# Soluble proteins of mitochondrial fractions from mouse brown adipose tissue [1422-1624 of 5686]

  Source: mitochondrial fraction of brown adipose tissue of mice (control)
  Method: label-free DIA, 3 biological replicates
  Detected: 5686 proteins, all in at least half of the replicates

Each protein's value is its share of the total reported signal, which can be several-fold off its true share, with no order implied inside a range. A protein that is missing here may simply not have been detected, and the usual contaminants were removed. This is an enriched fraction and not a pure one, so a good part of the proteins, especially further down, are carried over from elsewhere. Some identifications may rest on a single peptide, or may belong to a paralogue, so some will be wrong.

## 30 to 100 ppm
  Alanine--tRNA ligase, cytoplasmic (Aars1) [Q8BGQ7] — annotated in: cytoplasm and nucleus
  Alanine--tRNA ligase, mitochondrial (Aars2) [Q14CH7] — annotated in: mitochondrion
  ATP-binding cassette sub-family B member 6 (Abcb6) [Q9DC29] — annotated in: cell membrane and mitochondrion
  Beta-centractin (Actr1b) [Q8R5C5] — annotated in: cytoplasm and cytoskeleton
  Adiponectin (Adipoq) [Q60994] — annotated in: secreted
  Putative adenosylhomocysteinase 3 (Ahcyl2) [Q68FL4] — annotated in: cytoplasm and microsome
  Activator of 90 kDa heat shock protein ATPase homolog 1 (Ahsa1) [Q8BK64] — annotated in: cytoplasm and cytosol
  Delta-aminolevulinic acid dehydratase (Alad) [P10518] — annotated in: cytoplasm and cytosol
  Aldehyde dehydrogenase 1A1 (Aldh1a1) [P24549] — annotated in: cytoplasm and cytosol
  Cytosolic 10-formyltetrahydrofolate dehydrogenase (Aldh1l1) [Q8R0Y6] — annotated in: cytoplasm and cytosol
  Aldehyde dehydrogenase family 3 member B1 (Aldh3b1) [Q80VQ0] — annotated in: cell membrane
  E3 ubiquitin-protein ligase AMFR (Amfr) [Q9R049] — annotated in: endoplasmic reticulum
  Aminopeptidase N (Anpep) [P97449] — annotated in: cell membrane
  AP-1 complex subunit mu-1 (Ap1m1) [P35585] — annotated in: Golgi and cytoplasmic vesicle
  Apolipoprotein C-I (Apoc1) [P34928] — annotated in: secreted
  ADP-ribosylation factor-like protein 6-interacting protein 1 (Arl6ip1) [Q9JKW0] — annotated in: endomembrane system and endoplasmic reticulum
  Actin-related protein 2/3 complex subunit 4 (Arpc4) [P59999] — annotated in: cytoplasm and cytoskeleton
  Atlastin-2 (Atl2) [Q6PA06] — annotated in: endoplasmic reticulum
  Phospholipid-transporting ATPase (Atp8a1) [A0A0M3HEP7]
  Phospholipid-transporting ATPase (Atp9a) [Q8C4G3]
  ATP synthase mitochondrial F1 complex assembly factor 1 (Atpaf1) [Q811I0] — annotated in: mitochondrion
  Myc box-dependent-interacting protein 1 (Bin1) [A0A3Q4EBK4]
  BLOC-1-related complex subunit 5 (Borcs5) [Q9D920] — annotated in: lysosome
  Golgi-resident adenosine 3',5'-bisphosphate 3'-phosphatase (Bpnt2) [Q80V26] — annotated in: Golgi
  Carbonic anhydrase 5B, mitochondrial (Ca5b) [Q9QZA0] — annotated in: mitochondrion
  Macrophage-capping protein (Capg) [Q99LB4]
  T-complex protein 1 subunit epsilon (Cct5) [P80316] — annotated in: cytoplasm and cytoskeleton
  ADP-ribosyl cyclase/cyclic ADP-ribose hydrolase 1 (Cd38) [P56528] — annotated in: membrane
  Ceramide synthase 2 (Cers2) [Q924Z4] — annotated in: endoplasmic reticulum
  Cytoskeleton-associated protein 4 (Ckap4) [Q8BMK4] — annotated in: endoplasmic reticulum and cell membrane
  Chymase (Cma1) [P21844] — annotated in: secreted and cytoplasmic granule
  UMP-CMP kinase 2, mitochondrial (Cmpk2) [Q3U5Q7] — annotated in: mitochondrion
  Cytosolic non-specific dipeptidase (Cndp2) [Q9D1A2] — annotated in: cytoplasm
  Cytochrome c oxidase assembly factor 7 (Coa7) [Q921H9] — annotated in: mitochondrion
  Procollagen galactosyltransferase 1 (Colgalt1) [Q8K297] — annotated in: endoplasmic reticulum
  Ubiquinone biosynthesis protein COQ4 homolog, mitochondrial (Coq4) [Q8BGB8] — annotated in: mitochondrion
  Coronin-1B (Coro1b) [Q9WUM3] — annotated in: cytoplasm and cytoskeleton
  Coronin-1C (Coro1c) [Q9WUM4] — annotated in: cell membrane and cell projection
  Cytochrome c oxidase assembly protein COX18, mitochondrial (Cox18) [Q8VC74] — annotated in: mitochondrion
  Cysteine-rich protein 1 (Crip1) [P63254]
  Quinone oxidoreductase-like protein 2 (Cryzl2) [Q3UNZ8]
  Casein kinase II subunit alpha (Csnk2a1) [Q60737] — annotated in: nucleus
  Catenin alpha-1 (Ctnna1) [P26231] — annotated in: cytoplasm and cytoskeleton
  Pro-cathepsin H (Ctsh) [P49935] — annotated in: lysosome
  Cathepsin Z (Ctsz) [Q9WUU7] — annotated in: lysosome
  Cytochrome P450 2E1 (Cyp2e1) [Q05421] — annotated in: endoplasmic reticulum and microsome membrane
  Disabled homolog 2 (Dab2) [P98078] — annotated in: cytoplasmic vesicle and clathrin-coated vesicle membrane
  Putative hydrolase DDAH2 (Ddah2) [Q99LD8] — annotated in: cytoplasm and mitochondrion
  D-aspartate oxidase (Ddo) [Q922Z0] — annotated in: peroxisome and cytoplasm
  Probable ATP-dependent RNA helicase DDX46 (Ddx46) [Q569Z5] — annotated in: nucleus and cajal body
  DENN domain-containing protein 1A (Dennd1a) [Q8K382] — annotated in: cytoplasmic vesicle and clathrin-coated vesicle membrane
  Trans-1,2-dihydrobenzene-1,2-diol dehydrogenase (Dhdh) [Q9DBB8]
  ATP-dependent RNA helicase DHX30 (Dhx30) [Q99PU8] — annotated in: cytoplasm and mitochondrion
  DnaJ homolog subfamily C member 4 (Dnajc4) [Q9D844] — annotated in: membrane
  Elongation factor 1-alpha 2 (Eef1a2) [P62631] — annotated in: endoplasmic reticulum
  Etoposide-induced protein 2.4 (Ei24) [Q61070] — annotated in: nucleus and cytoplasm
  Eukaryotic translation initiation factor 2A (Eif2a) [Q8BJW6]
  Eukaryotic translation initiation factor 2 subunit 3, X-linked (Eif2s3x) [Q9Z0N1] — annotated in: cytoplasm and cytosol
  Eukaryotic translation initiation factor 3 subunit B (Eif3b) [Q8JZQ9] — annotated in: cytoplasm and stress granule
  Eukaryotic translation initiation factor 3 subunit M (Eif3m) [Q99JX4] — annotated in: cytoplasm
  ER membrane protein complex subunit 8 (Emc8) [O70378] — annotated in: endoplasmic reticulum
  Glutamyl aminopeptidase (Enpep) [P16406] — annotated in: cell membrane
  Epidermal growth factor receptor substrate 15-like 1 (Eps15l1) [Q60902] — annotated in: cell membrane and nucleus
  Extended synaptotagmin-2 (Esyt2) [Q3TZZ7] — annotated in: cell membrane and endoplasmic reticulum
  Fumarylacetoacetase (Fah) [P35505]
  Constitutive coactivator of PPAR-gamma-like protein 1 (FAM120A) [Q6A0A9] — annotated in: cytoplasm and cell membrane
  Protein FAM234A (Fam234a) [Q8C0Z1] — annotated in: membrane
  Fas-activated serine/threonine kinase (Fastk) [Q9JIX9] — annotated in: mitochondrion
  F-box/LRR-repeat protein 20 (Fbxl20) [Q9CZV8] — annotated in: cytoplasm
  Fibrinogen beta chain (Fgb) [Q8K0E8] — annotated in: secreted
  Peptidyl-prolyl cis-trans isomerase FKBP8 (Fkbp8) [O35465] — annotated in: mitochondrion
  Filamin-A (Flna) [Q8BTM8] — annotated in: cytoplasm and cell cortex
  Flotillin-2 (Flot2) [Q60634] — annotated in: cell membrane and membrane
  Tissue alpha-L-fucosidase (Fuca1) [Q99LJ1] — annotated in: lysosome
  Glycerol kinase (Gk) [Q64516] — annotated in: mitochondrion and nucleus
  Guanine nucleotide-binding protein subunit alpha-11 (Gna11) [P21278] — annotated in: cell membrane and cytoplasm
  Aspartate aminotransferase, cytoplasmic (Got1) [P05201] — annotated in: cytoplasm
  Glutathione reductase, mitochondrial (Gsr) [P47791] — annotated in: mitochondrion and cytoplasm
  Glutathione S-transferase Mu 2 (Gstm2) [P15626] — annotated in: cytoplasm
  Glutathione S-transferase theta-1 (Gstt1) [Q64471] — annotated in: cytoplasm and nucleus
  Glycogen [starch] synthase, muscle (Gys1) [Q9Z1E4]
  Histocompatibility 13 (H13) [A3KGR9]
  Histone H2A type 2-C (H2ac20/Hist2h2aa1) [Q64523] — annotated in: nucleus and chromosome
  HBS1-like protein (Hbs1l) [Q69ZS7] — annotated in: cytoplasm
  Haloacid dehalogenase-like hydrolase domain-containing protein 3 (Hdhd3) [Q9CYW4]
  Protein-cysteine N-palmitoyltransferase HHAT-like protein (Hhatl) [Q9D1G3] — annotated in: endoplasmic reticulum
  Adenosine 5'-monophosphoramidase HINT1 (Hint1) [P70349] — annotated in: cytoplasm and nucleus
  Hippocalcin-like protein 1 (Hpcal1) [P62748] — annotated in: membrane
  Hemopexin (Hpx) [Q91X72] — annotated in: secreted
  Heat shock protein HSP 90-alpha (Hsp90aa1) [P07901] — annotated in: nucleus and cytoplasm
  Heat shock 70 kDa protein 4 (Hspa4) [Q3U2G2]
  Immunoglobulin heavy constant alpha (Igha) [A0A075B6A3]
  2-hydroxyacyl-CoA lyase 2 (Ilvbl) [Q8BU33] — annotated in: endoplasmic reticulum
  Iron-sulfur cluster assembly enzyme ISCU (Iscu) [Q9D7P6] — annotated in: mitochondrion
  T-cell immunomodulatory protein (Itfg1) [Q99KW9] — annotated in: secreted and membrane
  Inositol 1,4,5-trisphosphate-gated calcium channel ITPR2 (Itpr2) [Q9Z329] — annotated in: endoplasmic reticulum and cytoplasmic vesicle
  Tyrosine-protein kinase (Jak1) [B1ASP2]
  Lysosome-associated membrane glycoprotein 1 (Lamp1) [P11438] — annotated in: lysosome and endosome membrane
  Ragulator complex protein LAMTOR2 (Lamtor2) [Q9JHS3] — annotated in: late endosome membrane and lysosome
  Plastin-2 (Lcp1) [Q61233] — annotated in: cytoplasm and cytoskeleton
  Low-density lipoprotein receptor (Ldlr) [P35951] — annotated in: cell membrane and membrane
  Lysosomal acid lipase/cholesteryl ester hydrolase (Lipa) [Q9Z0M5] — annotated in: lysosome
  Lipoyl amidotransferase LIPT1, mitochondrial (Lipt1) [Q8VCM4] — annotated in: mitochondrion
  m-AAA protease-interacting protein 1, mitochondrial (Maip1) [Q8BHE8] — annotated in: mitochondrion
  Alpha-mannosidase 2x (Man2a2) [Q8BRK9] — annotated in: Golgi
  Map4k4 protein (Map4k4) [B2RUE8]
  Methionine aminopeptidase 1D, mitochondrial (Metap1d) [Q9CPW9] — annotated in: mitochondrion
  Melanoma inhibitory activity protein 2 (Mia2) [E9Q3S2]
  Mitochondrial intermediate peptidase (Mipep) [A6H611] — annotated in: mitochondrion
  MOB kinase activator 1B (Mob1b) [Q8BPB0] — annotated in: cytoplasm and nucleus
  Large ribosomal subunit protein bL20m (Mrpl20) [Q9CQL4] — annotated in: mitochondrion
  Large ribosomal subunit protein uL30m (Mrpl30) [Q9D7N6] — annotated in: mitochondrion
  Large ribosomal subunit protein mL44 (Mrpl44) [Q9CY73] — annotated in: mitochondrion
  Large ribosomal subunit protein mL50 (Mrpl50) [Q8VDT9] — annotated in: mitochondrion
  28S ribosomal protein S35, mitochondrial (Mrps35) [A0A0R4J0L6]
  Serine/threonine-protein kinase mTOR (Mtor) [Q9JLN9] — annotated in: lysosome and endoplasmic reticulum
  Mitochondrial transcription rescue factor 1 (Mtres1) [Q9CQF4] — annotated in: mitochondrion
  Myosin-2 (Myh2) [G3UW82] — annotated in: cytoplasm and myofibril
  Myosin light chain 1/3, skeletal muscle isoform (Myl1) [P05977]
  Myosin light chain 3 (Myl3) [P09542]
  Myosin light polypeptide 6 (Myl6) [Q60605]
  Unconventional myosin-6 (Myo6) [E9Q174]
  Nucleosome assembly protein 1-like 4 (Nap1l4) [Q78ZA7] — annotated in: nucleus and cytoplasm
  E3 ubiquitin-protein ligase NEDD4 (Nedd4) [P46935] — annotated in: cytoplasm and nucleus
  Nidogen-1 (Nid1) [P10493] — annotated in: secreted and extracellular space
  Neurolysin, mitochondrial (Nln) [Q91YP2] — annotated in: mitochondrion and cytoplasm
  Nuclear protein localization protein 4 homolog (Nploc4) [P60670] — annotated in: cytoplasm and cytosol
  BDNF/NT-3 growth factors receptor (Ntrk2) [P15209] — annotated in: cell membrane and endosome membrane
  NAD-capped RNA hydrolase NUDT12 (Nudt12) [Q9DCN1] — annotated in: cytoplasm and peroxisome
  Oxysterol-binding protein 1 (Osbp) [Q3B7Z2] — annotated in: cytoplasm and cytosol
  Choline-phosphate cytidylyltransferase A (Pcyt1a) [P49586] — annotated in: cytoplasm and cytosol
  ATP-dependent 6-phosphofructokinase, muscle type (Pfkm) [P47857] — annotated in: cytoplasm and cell projection
  Phosphorylase b kinase regulatory subunit alpha, liver isoform (Phka2) [Q8BWJ3] — annotated in: cell membrane
  Phosphatidylinositol-binding clathrin assembly protein (Picalm) [Q7M6Y3] — annotated in: cell membrane and membrane
  Putative phospholipase B-like 2 (Plbd2) [Q3TCN2] — annotated in: lysosome
  Plasminogen receptor (KT) (Plgrkt) [Q9D3P8] — annotated in: cell membrane
  Serum paraoxonase/arylesterase 2 (Pon2) [Q62086] — annotated in: membrane
  Peptidyl-prolyl cis-trans isomerase C (Ppic) [P30412] — annotated in: cytoplasm
  cAMP-dependent protein kinase catalytic subunit beta (Prkacb) [P68181] — annotated in: cytoplasm and cell membrane
  Proteasome subunit beta type-6 (Psmb6) [Q60692] — annotated in: cytoplasm and nucleus
  26S proteasome regulatory subunit 7 (Psmc2) [P46471] — annotated in: cytoplasm
  Receptor-type tyrosine-protein phosphatase alpha (Ptpra) [Q91V35]
  Glutaredoxin-like protein C5orf63 homolog (Q9CWB7)
  Glutamyl-tRNA(Gln) amidotransferase subunit A, mitochondrial (Qrsl1) [Q9CZN8] — annotated in: mitochondrion
  Ras-related protein Rab-35 (Rab35) [Q6PHN9] — annotated in: cell membrane and membrane
  Rab3 GTPase-activating protein non-catalytic subunit (Rab3gap2) [Q8BMG7] — annotated in: cytoplasm and endoplasmic reticulum
  Ras-related protein Rab-6B (Rab6b) [P61294] — annotated in: Golgi and endoplasmic reticulum
  Retinol dehydrogenase 13 (Rdh13) [Q8CEE7] — annotated in: mitochondrion
  Reticulophagy regulator 3 (Retreg3) [Q9CQV4] — annotated in: endoplasmic reticulum
  Ras-related GTP-binding protein A (Rraga) [Q80X95] — annotated in: cytoplasm and nucleus
  Ras suppressor protein 1 (Rsu1) [Q01730]
  Reticulon-3 (Rtn3) [Q9ES97] — annotated in: endoplasmic reticulum and Golgi
  RuvB-like 1 (Ruvbl1) [P60122] — annotated in: nucleus and nucleoplasm
  Serine--tRNA ligase, mitochondrial (Sars2) [Q9JJL8] — annotated in: mitochondrion
  Secretory carrier-associated membrane protein (Scamp3) [Q3UXS0]
  Protein SCO1 homolog, mitochondrial (Sco1) [Q5SUC9] — annotated in: mitochondrion
  Protein SCO2 homolog, mitochondrial (Sco2) [Q8VCL2] — annotated in: mitochondrion
  Short coiled-coil protein (Scoc) [Q78YZ6] — annotated in: Golgi and cytoplasm
  Signal peptidase complex catalytic subunit SEC11A (Sec11a) [Q9R0P6] — annotated in: endoplasmic reticulum
  Selenoprotein F (Selenof) [Q9ERR7] — annotated in: endoplasmic reticulum
  Septin-2 (Septin2) [P42208] — annotated in: cytoplasm and cytoskeleton
  Alpha-1-antitrypsin 1-5 (Serpina1e) [Q00898] — annotated in: secreted
  SH3 and multiple ankyrin repeat domains protein 2 (Shank2) [A0A1L1SQP7]
  NAD-dependent protein deacylase sirtuin-5, mitochondrial (Sirt5) [Q8K2C6] — annotated in: mitochondrion and cytoplasm
  Solute carrier family 12 member 7 (Slc12a7) [Q9WVL3] — annotated in: cell membrane
  Solute carrier family 25 member 16 (Slc25a16) [Q8C0K5] — annotated in: mitochondrion
  Choline transporter-like protein 1 (Slc44a1) [Q6X893] — annotated in: cell membrane and mitochondrion
  Synaptosomal-associated protein 23 (Snap23) [O09044] — annotated in: cell membrane and synapse
  Sorting nexin-3 (Snx3) [Q78ZM0]
  VPS10 domain-containing receptor SorCS2 (Sorcs2) [Q9EPR5] — annotated in: cell membrane and cell projection
  Son of sevenless homolog 1 (Sos1) [Q62245]
  SPARC (Sparc) [P07214] — annotated in: secreted and extracellular space
  Microsomal signal peptidase 12 kDa subunit (Spcs1) [A0A2I3BRW0]
  Spectrin alpha chain, erythrocytic 1 (Spta1) [P08032] — annotated in: cytoplasm and cytoskeleton
  Signal recognition particle 19 kDa protein (Srp19) [Q9D104]
  Signal recognition particle subunit SRP54 (Srp54) [P14576] — annotated in: nucleus and cytoplasm
  Serine/arginine-rich splicing factor 2 (Srsf2) [Q62093] — annotated in: nucleus and nucleoplasm
  Syntaxin-binding protein 3 (Stxbp3) [Q60770] — annotated in: cytoplasm and cytosol
  Succinyl-CoA:glutarate CoA-transferase (Sugct) [Q7TNE1] — annotated in: mitochondrion
  TGF-beta-activated kinase 1 and MAP3K7-binding protein 1 (Tab1) [Q8CF89] — annotated in: cytoplasm and cytosol
  Tafazzin (Tafazzin) [Q91WF0] — annotated in: mitochondrion
  TBC1 domain family member 4 (Tbc1d4) [Q8BYJ6] — annotated in: cytoplasm
  Thy-1 membrane glycoprotein (Thy1) [P01831] — annotated in: cell membrane
  Mitochondrial import inner membrane translocase subunit Tim8 B (Timm8b) [P62077] — annotated in: mitochondrion
  Transmembrane protein 11, mitochondrial (Tmem11) [Q8BK08] — annotated in: mitochondrion
  Transmembrane protein 120A (Tmem120a) [Q8C1E7] — annotated in: cell membrane and nucleus
  Transmembrane protein 223 (Tmem223) [Q9CQE2] — annotated in: mitochondrion
  Mitochondrial import receptor subunit TOM40B (Tomm40l) [Q9CZR3] — annotated in: mitochondrion
  Tropomyosin alpha-3 chain (Tpm3) [E9Q7Q3]
  Tubulin polymerization-promoting protein family member 3 (Tppp3) [Q9CRB6] — annotated in: cytoplasm and cytoskeleton
  CCA tRNA nucleotidyltransferase 1, mitochondrial (Trnt1) [Q8K1J6] — annotated in: mitochondrion and cytoplasm
  Peroxisomal leader peptide-processing protease (Tysnd1) [Q9DBA6] — annotated in: peroxisome
  SUMO-activating enzyme subunit 2 (Uba2) [Q9Z1F9] — annotated in: cytoplasm and nucleus
  Ubiquitin conjugation factor E4 A (Ube4a) [G3X9Y5]
  UTP--glucose-1-phosphate uridylyltransferase (Ugp2) [Q91ZJ5] — annotated in: cytoplasm
  Ubiquitin carboxyl-terminal hydrolase 25 (Usp25) [P57080] — annotated in: cytoplasm and nucleus
  Vesicle-associated membrane protein 3 (Vamp3) [P63024] — annotated in: early endosome membrane and recycling endosome membrane
  Valine--tRNA ligase (Vars1) [Q9Z1Q9]
  Vinculin (Vcl) [Q64727] — annotated in: cell membrane and cell junction
  Intermembrane lipid transfer protein VPS13A (Vps13a) [Q5H8C4] — annotated in: mitochondrion and endoplasmic reticulum
  Tryptophan--tRNA ligase, cytoplasmic (Wars1) [P32921] — annotated in: cytoplasm
  WD repeat-containing protein 91 (Wdr91) [Q7TMQ7] — annotated in: early endosome membrane and late endosome membrane
  Y-box-binding protein 1 (Ybx1) [P62960] — annotated in: cytoplasm and nucleus